**Bacillus subtilis yerH, Uncharacterized lipoprotein YerH [O34629]**

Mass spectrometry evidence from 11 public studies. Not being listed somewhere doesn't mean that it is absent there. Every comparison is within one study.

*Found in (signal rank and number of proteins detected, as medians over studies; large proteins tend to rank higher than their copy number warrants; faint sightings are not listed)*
spores [no. 460 of 1500 (2 studies, 260 to 670)]
pellicle biofilm [no. 680 of 2500 (1 study)]
cultured cells [no. 570 of 1700 (7 studies, 300 to 710)]

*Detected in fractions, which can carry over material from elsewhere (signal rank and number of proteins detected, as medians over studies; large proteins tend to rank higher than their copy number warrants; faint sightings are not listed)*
cultured cells, culture medium [no. 330 of 1300 (1 study)]

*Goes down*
Bacillus subtilis PY79 cells with stop codons in rsbRA and rsbS and deletion of other stressosome components; 3% ethanol (60 min) vs untreated, in rsbRA/rsbS stop-codon strain: 1.5x (n=3)
pellicle biofilm of Bacillus subtilis NCIB 3610; 20 h vs 8 h of biofilm growth: 1.5x (n=3)
pellicle biofilm of Bacillus subtilis NCIB 3610; 32 h vs 8 h of biofilm growth: 1.6x (n=3)